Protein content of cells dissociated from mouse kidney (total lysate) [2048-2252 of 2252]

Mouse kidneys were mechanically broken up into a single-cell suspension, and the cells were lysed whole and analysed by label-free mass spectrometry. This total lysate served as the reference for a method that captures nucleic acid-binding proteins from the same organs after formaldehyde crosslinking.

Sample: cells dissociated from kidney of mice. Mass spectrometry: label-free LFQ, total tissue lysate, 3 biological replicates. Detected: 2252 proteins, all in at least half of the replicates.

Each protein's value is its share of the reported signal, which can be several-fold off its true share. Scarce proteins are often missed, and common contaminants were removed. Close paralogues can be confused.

2048. Kinectin (Ktn1)	5.6 ppm, detected in 2 of 3
2049. Mitochondrial ribonuclease P catalytic subunit (Prorp)	5.6 ppm
2050. Signal peptidase complex subunit 1 (Spcs1)	5.6 ppm
2051. Lysosomal cobalamin transporter ABCD4 (Abcd4)	5.6 ppm
2052. Threonine--tRNA ligase, mitochondrial (Tars2)	5.6 ppm, detected in 2 of 3
2053. Polycystin-2 (Pkd2)	5.6 ppm
2054. Bisphosphoglycerate mutase (Bpgm)	5.5 ppm
2055. Solute carrier family 12 member 6 (Slc12a6)	5.5 ppm
2056. Protein YIPF6 (Yipf6)	5.5 ppm
2057. Junction plakoglobin (Jup)	5.5 ppm
2058. ELAV-like protein 1 (Elavl1)	5.5 ppm
2059. Dual specificity mitogen-activated protein kinase kinase 1 (Map2k1)	5.4 ppm, detected in 2 of 3
2060. Eukaryotic translation initiation factor 3 subunit D (Eif3d)	5.4 ppm, detected in 2 of 3
2061. Serine/threonine-protein kinase PRP4 homolog (Prp4k)	5.4 ppm, detected in 2 of 3
2062. Coiled-coil domain-containing protein 124 (Ccdc124)	5.3 ppm
2063. Stomatin (Stom)	5.3 ppm
2064. Cytochrome P450 2S1 (Cyp2s1)	5.3 ppm
2065. Phosphatidylinositol 4-kinase type 2-alpha (Pi4k2a)	5.3 ppm, detected in 2 of 3
2066. Lupus La protein homolog (Ssb)	5.3 ppm, detected in 2 of 3
2067. Sorting nexin-12 (Snx12)	5.3 ppm, detected in 2 of 3
2068. Constitutive coactivator of PPAR-gamma-like protein 1 (FAM120A)	5.2 ppm, detected in 2 of 3
2069. Acyl-CoA 6-desaturase (Fads2)	5.2 ppm
2070. Vacuolar protein sorting-associated protein 52 homolog (Vps52)	5.1 ppm
2071. COMM domain-containing protein 9 (Commd9)	5.1 ppm
2072. Oxysterol-binding protein-related protein 1 (Osbpl1a)	5.1 ppm
2073. Solute carrier family 22 member 22 (Slc22a22)	5.1 ppm, detected in 2 of 3
2074. RNA-binding protein FXR1 (Fxr1)	5.1 ppm, detected in 2 of 3
2075. Carbonic anhydrase 5A, mitochondrial (Ca5a)	5.1 ppm
2076. DNA-directed RNA polymerase II subunit RPB1 (Polr2a)	5 ppm, detected in 2 of 3
2077. Inward rectifier potassium channel 16 (Kcnj16)	5 ppm
2078. Clathrin interactor 1 (Clint1)	5 ppm
2079. Phospholipid-transporting ATPase ABCA3 (Abca3)	5 ppm, detected in 2 of 3
2080. High affinity copper uptake protein 1 (Slc31a1)	5 ppm
2081. FAD-dependent oxidoreductase domain-containing protein 1 (Foxred1)	4.9 ppm, detected in 2 of 3
2082. H(+)/Cl(-) exchange transporter 3 (Clcn3)	4.9 ppm
2083. Phospholipid-transporting ATPase 11C (Atp11c)	4.9 ppm, detected in 2 of 3
2084. Tetratricopeptide repeat protein 19, mitochondrial (Ttc19)	4.9 ppm
2085. Octanoyl-[acyl-carrier-protein]:protein N-octanoyltransferase LIPT2, mitochondrial (Lipt2)	4.9 ppm, detected in 2 of 3
2086. Fibronectin type-III domain-containing protein 3A (Fndc3a)	4.8 ppm
2087. Plasminogen receptor (KT) (Plgrkt)	4.7 ppm
2088. H(+)/Cl(-) exchange transporter 7 (Clcn7)	4.7 ppm, detected in 2 of 3
2089. Choline transporter-like protein 4 (Slc44a4)	4.7 ppm, detected in 2 of 3
2090. Mitochondrial import receptor subunit TOM40B (Tomm40l)	4.6 ppm
2091. Two pore calcium channel protein 1 (Tpcn1)	4.6 ppm
2092. Receptor expression-enhancing protein 6 (Reep6)	4.6 ppm, detected in 2 of 3
2093. Acetyl-coenzyme A transporter 1 (Slc33a1)	4.6 ppm, detected in 2 of 3
2094. Peptide chain release factor 1-like, mitochondrial (Mtrf1l)	4.6 ppm, detected in 2 of 3
2095. EARP and GARP complex-interacting protein 1 (Eipr1)	4.6 ppm, detected in 2 of 3
2096. DnaJ homolog subfamily C member 5 (Dnajc5)	4.6 ppm, detected in 2 of 3
2097. Vacuolar protein sorting-associated protein 26B (Vps26b)	4.5 ppm, detected in 2 of 3
2098. Large ribosomal subunit protein uL30m (Mrpl30)	4.5 ppm, detected in 2 of 3
2099. Neutral ceramidase (Asah2)	4.5 ppm
2100. Ethanolamine kinase 1 (Etnk1)	4.5 ppm, detected in 2 of 3
2101. Oxysterol-binding protein 1 (Osbp)	4.5 ppm, detected in 2 of 3
2102. Pre-mRNA-processing-splicing factor 8 (Prpf8)	4.5 ppm
2103. COP9 signalosome complex subunit 2 (Cops2)	4.5 ppm
2104. Metalloreductase STEAP2 (Steap2)	4.5 ppm, detected in 2 of 3
2105. GTP-binding protein 10 (Gtpbp10)	4.5 ppm
2106. Dynein light chain Tctex-type 1 (Dynlt1)	4.5 ppm, detected in 2 of 3
2107. Receptor-type tyrosine-protein phosphatase eta (Ptprj)	4.4 ppm, detected in 2 of 3
2108. Ketimine reductase mu-crystallin (Crym)	4.4 ppm
2109. RNA cytosine C(5)-methyltransferase NSUN2 (Nsun2)	4.4 ppm, detected in 2 of 3
2110. Transmembrane protein 223 (Tmem223)	4.4 ppm, detected in 2 of 3
2111. Inositol polyphosphate 5-phosphatase K (Inpp5k)	4.4 ppm, detected in 2 of 3
2112. Transmembrane protein 242 (Tmem242)	4.4 ppm, detected in 2 of 3
2113. ADP-sugar pyrophosphatase (Nudt5)	4.3 ppm
2114. U5 small nuclear ribonucleoprotein 200 kDa helicase (Snrnp200)	4.3 ppm
2115. Ubiquitin carboxyl-terminal hydrolase 9X (Usp9x)	4.3 ppm
2116. AP-1 complex subunit sigma-1A (Ap1s1)	4.3 ppm, detected in 2 of 3
2117. Serine/threonine-protein phosphatase 2A activator (Ptpa)	4.3 ppm, detected in 2 of 3
2118. 5-taurinomethyluridine-[tRNA] synthase subunit MTO1, mitochondrial (Mto1)	4.3 ppm, detected in 2 of 3
2119. Interleukin enhancer-binding factor 3 (Ilf3)	4.2 ppm, detected in 2 of 3
2120. Tumor protein D54 (Tpd52l2)	4.2 ppm, detected in 2 of 3
2121. Caspase-3 (Casp3)	4.1 ppm, detected in 2 of 3
2122. Band 4.1-like protein 5 (Epb41l5)	4.1 ppm
2123. WD repeat-containing protein 82 (Wdr82)	4.1 ppm, detected in 2 of 3
2124. CTP synthase 1 (Ctps1)	4.1 ppm
2125. Centromere/kinetochore protein zw10 homolog (Zw10)	4.1 ppm, detected in 2 of 3
2126. Kynurenine--oxoglutarate transaminase 1 (Kyat1)	4 ppm, detected in 2 of 3
2127. Tyrosine-protein kinase BAZ1B (Baz1b)	4 ppm
2128. Synaptophysin-like protein 2 (Sypl2)	4 ppm, detected in 2 of 3
2129. Cell adhesion molecule CEACAM2 (Ceacam2)	4 ppm, detected in 2 of 3
2130. Cytochrome c oxidase assembly factor 5 (Coa5)	3.9 ppm
2131. Serine/threonine-protein phosphatase 2A 56 kDa regulatory subunit alpha isoform (Ppp2r5a)	3.9 ppm
2132. Osteoclast-stimulating factor 1 (Ostf1)	3.9 ppm, detected in 2 of 3
2133. Calcium-transporting ATPase type 2C member 1 (Atp2c1)	3.9 ppm, detected in 2 of 3
2134. Lipid droplet-associated hydrolase (Ldah)	3.8 ppm, detected in 2 of 3
2135. ATP-dependent 6-phosphofructokinase, platelet type (Pfkp)	3.7 ppm
2136. Thioredoxin-like protein 1 (Txnl1)	3.7 ppm
2137. CTP synthase 2 (Ctps2)	3.7 ppm, detected in 2 of 3
2138. RCC1-like G exchanging factor-like protein (Rcc1l)	3.7 ppm, detected in 2 of 3
2139. Tyrosine-protein kinase Lyn (Lyn)	3.7 ppm, detected in 2 of 3
2140. Eukaryotic translation initiation factor 2 subunit 3, X-linked (Eif2s3x)	3.7 ppm, detected in 2 of 3
2141. Probable ATP-dependent RNA helicase DDX6 (Ddx6)	3.6 ppm, detected in 2 of 3
2142. Matrin-3 (Matr3)	3.6 ppm, detected in 2 of 3
2143. Small ribosomal subunit protein uS14m (Mrps14)	3.6 ppm, detected in 2 of 3
2144. Tubulin-specific chaperone D (Tbcd)	3.6 ppm, detected in 2 of 3
2145. Vacuolar protein-sorting-associated protein 25 (Vps25)	3.6 ppm, detected in 2 of 3
2146. Nitric oxide-associated protein 1 (Noa1)	3.6 ppm, detected in 2 of 3
2147. ATP-dependent translocase ABCB1 (Abcb1b)	3.5 ppm, detected in 2 of 3
2148. Flavin reductase (NADPH) (Blvrb)	3.5 ppm
2149. Translin (Tsn)	3.5 ppm
2150. Guanylate cyclase activator 2B (Guca2b)	3.5 ppm, detected in 2 of 3
2151. Striatin-4 (Strn4)	3.5 ppm, detected in 2 of 3
2152. Sorting nexin-7 (Snx7)	3.5 ppm
2153. von Willebrand factor A domain-containing protein 5A (Vwa5a)	3.4 ppm, detected in 2 of 3
2154. Dehydrodolichyl diphosphate synthase complex subunit Dhdds (Dhdds)	3.4 ppm
2155. Cx9C motif-containing protein 4 (Cmc4)	3.4 ppm, detected in 2 of 3
2156. MAGUK p55 subfamily member 7 (Mpp7)	3.4 ppm
2157. Trifunctional purine biosynthetic protein adenosine-3 (Gart)	3.4 ppm
2158. E3 ubiquitin-protein ligase TM129 (Tmem129)	3.4 ppm
2159. Small integral membrane protein 24 (Smim24)	3.4 ppm, detected in 2 of 3
2160. Delta(14)-sterol reductase LBR (Lbr)	3.3 ppm
2161. Arfaptin-2 (Arfip2)	3.3 ppm
2162. WW domain-binding protein 11 (Wbp11)	3.3 ppm, detected in 2 of 3
2163. Leucine--tRNA ligase, cytoplasmic (Lars1)	3.3 ppm
2164. WD repeat domain phosphoinositide-interacting protein 2 (Wipi2)	3.3 ppm
2165. Suppressor of IKBKE 1 (Sike1)	3.3 ppm
2166. Ribose-5-phosphate isomerase (Rpia)	3.3 ppm
2167. Vacuolar protein-sorting-associated protein 36 (Vps36)	3.2 ppm, detected in 2 of 3
2168. Xaa-Pro aminopeptidase 2 (Xpnpep2)	3.2 ppm, detected in 2 of 3
2169. Transcriptional regulator ATRX (Atrx)	3.2 ppm
2170. Ribonuclease 4 (Rnase4)	3.2 ppm, detected in 2 of 3
2171. PGAP2-interacting protein (Cwh43)	3.2 ppm
2172. Nucleoprotein TPR (Tpr)	3.2 ppm, detected in 2 of 3
2173. NAD-dependent protein deacetylase sirtuin-7 (Sirt7)	3.2 ppm
2174. Leucine-rich repeat-containing protein 47 (Lrrc47)	3.2 ppm
2175. Rab11 family-interacting protein 5 (Rab11fip5)	3.1 ppm, detected in 2 of 3
2176. Methionine--tRNA ligase, cytoplasmic (Mars1)	3.1 ppm
2177. Ubiquitin-protein ligase E3A (Ube3a)	3.1 ppm, detected in 2 of 3
2178. Cystathionine beta-synthase (Cbs)	3.1 ppm
2179. Anion exchange protein 2 (Slc4a2)	3.1 ppm
2180. Methionine aminopeptidase 2 (Metap2)	3 ppm
2181. Protein 4.2 (Epb42)	3 ppm
2182. Casein kinase II subunit alpha (Csnk2a1)	3 ppm, detected in 2 of 3
2183. Tissue alpha-L-fucosidase (Fuca1)	3 ppm, detected in 2 of 3
2184. Ras GTPase-activating protein-binding protein 1 (G3bp1)	2.9 ppm, detected in 2 of 3
2185. Nucleolar and spindle-associated protein 1 (Nusap1)	2.9 ppm
2186. Tyrosine-protein phosphatase non-receptor type 1 (Ptpn1)	2.9 ppm
2187. RNA-binding protein 39 (Rbm39)	2.9 ppm
2188. Nardilysin (Nrdc)	2.8 ppm
2189. Eukaryotic peptide chain release factor subunit 1 (Etf1)	2.8 ppm
2190. ATP-binding cassette sub-family E member 1 (Abce1)	2.8 ppm, detected in 2 of 3
2191. 3-hydroxy-3-methylglutaryl-coenzyme A reductase (Hmgcr)	2.8 ppm
2192. Cytokine-like nuclear factor N-PAC (Glyr1)	2.7 ppm, detected in 2 of 3
2193. Protein phosphatase 1 regulatory subunit 7 (Ppp1r7)	2.7 ppm, detected in 2 of 3
2194. Cysteine and glycine-rich protein 2 (Csrp2)	2.7 ppm
2195. Selenocysteine-specific elongation factor (Eefsec)	2.7 ppm
2196. Eukaryotic translation initiation factor 2 subunit 1 (Eif2s1)	2.6 ppm
2197. Glutaredoxin-2, mitochondrial (Glrx2)	2.6 ppm, detected in 2 of 3
2198. Kunitz-type protease inhibitor 1 (Spint1)	2.6 ppm, detected in 2 of 3
2199. Proteasome adapter and scaffold protein ECM29 (Ecpas)	2.5 ppm, detected in 2 of 3
2200. Peroxisomal leader peptide-processing protease (Tysnd1)	2.5 ppm, detected in 2 of 3
2201. Exosome RNA helicase MTR4 (Mtrex)	2.5 ppm, detected in 2 of 3
2202. Carbonic anhydrase 4 (Ca4)	2.5 ppm, detected in 2 of 3
2203. Etoposide-induced protein 2.4 (Ei24)	2.4 ppm, detected in 2 of 3
2204. Trafficking protein particle complex subunit 12 (Trappc12)	2.4 ppm, detected in 2 of 3
2205. Nucleolar protein 58 (Nop58)	2.3 ppm, detected in 2 of 3
2206. Polyamine-transporting ATPase 13A3 (Atp13a3)	2.3 ppm, detected in 2 of 3
2207. BAG family molecular chaperone regulator 1 (Bag1)	2.2 ppm, detected in 2 of 3
2208. Solute carrier family 15 member 2 (Slc15a2)	2.1 ppm
2209. Myb-binding protein 1A (Mybbp1a)	2.1 ppm
2210. Protein SON (Son)	2.1 ppm
2211. Peroxisomal membrane protein PEX14 (Pex14)	2.1 ppm
2212. Serine/threonine-protein kinase OSR1 (Oxsr1)	2 ppm, detected in 2 of 3
2213. Transcription elongation factor SPT5 (Supt5h)	2 ppm
2214. Aldehyde oxidase 3 (Aox3)	2 ppm, detected in 2 of 3
2215. Thrombospondin-1 (Thbs1)	1.9 ppm
2216. EF-hand domain-containing protein D2 (Efhd2)	1.9 ppm, detected in 2 of 3
2217. Prostaglandin F2 receptor negative regulator (Ptgfrn)	1.9 ppm
2218. Agrin (Agrn)	1.9 ppm
2219. Myeloperoxidase (Mpo)	1.9 ppm
2220. Splicing factor 3B subunit 3 (Sf3b3)	1.9 ppm
2221. NEDD8-conjugating enzyme Ubc12 (Ube2m)	1.8 ppm, detected in 2 of 3
2222. Spectrin beta chain, erythrocytic (Sptb)	1.8 ppm, detected in 2 of 3
2223. Tyrosine-protein phosphatase non-receptor type 11 (Ptpn11)	1.8 ppm
2224. General transcription factor II-I (Gtf2i)	1.8 ppm
2225. Beta-arrestin-2 (Arrb2)	1.7 ppm, detected in 2 of 3
2226. ATP-binding cassette sub-family F member 1 (Abcf1)	1.7 ppm
2227. DNA/RNA-binding protein KIN17 (Kin)	1.6 ppm
2228. Serrate RNA effector molecule homolog (Srrt)	1.5 ppm
2229. 5'-3' exoribonuclease 2 (Xrn2)	1.5 ppm, detected in 2 of 3
2230. Protein ELYS (Ahctf1)	1.4 ppm, detected in 2 of 3
2231. Protein FAM210B, mitochondrial (Fam210b)	1.3 ppm
2232. Structural maintenance of chromosomes protein 1A (Smc1a)	1.2 ppm, detected in 2 of 3
2233. FACT complex subunit SPT16 (Supt16h)	1.1 ppm, detected in 2 of 3
2234. Nuclear pore membrane glycoprotein 210 (Nup210)	1.1 ppm, detected in 2 of 3
2235. Laminin subunit gamma-1 (Lamc1)	1.1 ppm, detected in 2 of 3
2236. Splicing factor 3B subunit 1 (Sf3b1)	0.99 ppm
2237. Inositol hexakisphosphate kinase 1 (Ip6k1)	0.98 ppm, detected in 2 of 3
2238. Serine/arginine-rich splicing factor 3 (Srsf3)	0.94 ppm, detected in 2 of 3
2239. Chromosome-associated kinesin KIF4 (Kif4)	0.89 ppm, detected in 2 of 3
2240. Fibronectin (Fn1)	0.76 ppm
2241. Keratin, type II cytoskeletal 7 (Krt7)	0.7 ppm, detected in 2 of 3
2242. SWI/SNF complex subunit SMARCC2 (Smarcc2)	0.55 ppm, detected in 2 of 3
2243. Heterochromatin protein 1-binding protein 3 (Hp1bp3)	0.55 ppm, detected in 2 of 3
2244. Pleiotropic regulator 1 (Plrg1)	0.51 ppm, detected in 2 of 3
2245. SWI/SNF-related matrix-associated actin-dependent regulator of chromatin subfamily A member 5 (Smarca5)	0.46 ppm
2246. Treacle protein (Tcof1)	0.4 ppm, detected in 2 of 3
2247. Serine/arginine-rich splicing factor 5 (Srsf5)	0.39 ppm, detected in 2 of 3
2248. Structural maintenance of chromosomes flexible hinge domain-containing protein 1 (Smchd1)	0.34 ppm, detected in 2 of 3
2249. Nucleolar transcription factor 1 (Ubtf)	0.34 ppm
2250. Proliferation marker protein Ki-67 (Mki67)	0.29 ppm, detected in 2 of 3
2251. DNA topoisomerase 2-beta (Top2b)	0.14 ppm, detected in 2 of 3
2252. DNA topoisomerase 2-alpha (Top2a)	0.097 ppm, detected in 2 of 3